Title: ATP1A1, Sodium/potassium-transporting ATPase subunit alpha in Felis catus [A0ABI8A2Q4]

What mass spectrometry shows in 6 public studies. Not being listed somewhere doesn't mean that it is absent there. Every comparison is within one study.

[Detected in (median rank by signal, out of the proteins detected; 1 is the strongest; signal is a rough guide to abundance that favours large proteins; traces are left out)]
renal medulla	rank 12 of 2400 (1 study)
renal cortex	rank 19 of 2600 (1 study)
skeletal muscle	rank 350 of 2100 (1 study)
brain	rank 300 of 1300 (1 study)
oocytes	rank 550 of 3200 (1 study)
heart	rank 340 of 530 (1 study)
connective tissue	rank 890 of 1800 (1 study)

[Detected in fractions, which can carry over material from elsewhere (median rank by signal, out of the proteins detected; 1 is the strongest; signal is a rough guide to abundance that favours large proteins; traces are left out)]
kidney, amyloid fibril extract	rank 31 of 390 (1 study)